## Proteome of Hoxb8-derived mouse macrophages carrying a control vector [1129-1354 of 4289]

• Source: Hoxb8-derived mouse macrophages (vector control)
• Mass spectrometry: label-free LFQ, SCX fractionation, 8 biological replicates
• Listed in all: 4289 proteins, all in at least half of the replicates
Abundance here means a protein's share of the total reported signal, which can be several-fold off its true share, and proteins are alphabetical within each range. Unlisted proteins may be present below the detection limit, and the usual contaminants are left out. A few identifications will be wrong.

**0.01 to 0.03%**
• 5730455P16Rik
• Abce1
• Abr
• Acadsb
• Acox3
• Acp6
• Acsl4
• Afg2a
• Agk
• Ahcy
• Ahcyl2
• Ak3
• Akr1b8
• Ap2a1
• Ap3m1
• Apool
• Arap1
• Arfgap2
• Arl6ip5
• Ascc3
• Atp5f1e
• Atxn10
• Brk1
• Bzw1
• Cab39
• Card9
• Casp8
• Ccdc93
• Cdk18
• Cdv3
• Chmp5
• Clint1
• Clip1
• Cmas
• Cnpy3
• Commd6
• Commd8
• Comt
• Coro1b
• Cpeb4
• Cpne3
• Cpt1a
• Crkl
• Cyc1
• Dazap1
• Dctn1
• Ddx17
• Dennd10
• Dglucy
• Dhrs7
• Dnaja2
• Dnajc13
• Dnajc5
• Dnase2
• Dpp7
• Eci2
• Edf1
• Eif3e
• Eif3h
• Eif3k
• Eif5
• Emb
• Emd
• Eml2
• Erp44
• Fbl
• Fis1
• Flii
• G3bp2
• Gabarap/Gabarapl1
• Gclc
• Gdi1
• Gfus
• Gorasp2
• Got1
• Gpd1l
• Gpd2
• Grcc10
• Gsdmd
• Gspt1/Gspt2
• Hdlbp
• Hnrnph2
• Huwe1
• Iars2
• Idh3b
• Inpp5d
• Ipo9
• Itga6
• Itpa
• Itsn2
• Kars1
• Lap3
• Lcp2
• Lgmn
• Lig1
• Limd2
• Lims1
• Lonp1
• Lxn
• Map2k4
• Mars1
• Mcfd2
• Mcm2
• Mcm6
• Mcts1
• Mlec
• Mpc2
• Mthfd2
• Naa50
• Ndufa10
• Ndufb9
• Ndufc2
• Ndufs1
• Ndufs3
• Nek9
• Nfu1
• Nipsnap3b
• Nmral1
• Nop56
• Nt5c
• Nudcd1
• Oat
• Pcbd2
• Pck2
• Pcyt1a
• Pdcd10
• Pdlim5
• Pea15
• Pfdn2
• Pfdn5
• Pfdn6
• Pgrmc1
• Pitpnb
• Pla2g15
• Plbd2
• Plcb3
• Plgrkt
• Plin2
• Pon2
• Ppp1r18
• Ppp1r2
• Ppp3r1
• Prep
• Prkacb
• Prpf19
• Psmd13
• Psmd14
• Psmd8
• Ptgs1
• Ptpn1
• Ptrh2
• Pura
• Pym1
• Qars1
• Rab31
• Rab32
• Rabgef1
• Raly
• Rangap1
• Rcn2
• Rheb
• Ripk1
• Rnps1
• Rraga/Rragb
• RTRAF
• Ruvbl1
• Ruvbl2
• Scfd1
• Sec22b
• Sec31a
• Septin8
• Serpinb8
• Sf3a2
• Sf3a3
• Sf3b1
• Sf3b4
• Sgta
• Sh3pxd2b
• Slc25a1
• Slc25a12
• Slc35a4
• Slk
• Smarca5
• Snx9
• Spag9
• Spcs2
• Specc1
• Sptlc1
• Srgap2
• Srp72
• Srsf3
• Ssr4
• Surf4
• Sypl1
• Tbca
• Timeless
• Timm9
• Tmem256
• Tom1
• Tomm20
• Tomm34
• Top1
• Triap1
• Trim14
• Trim25
• Trpv2
• Tsg101
• Tsn
• Tubb6
• Txndc12
• U2af1
• Ubap2l
• Ubqln1
• Ubqln2
• Ubxn1
• Uchl5
• Vasp
• Vav1
• Vma22
• Vps11
• Vps28
• Vwa8
• Wnk1
• Yars1
• Ykt6
• Ythdf3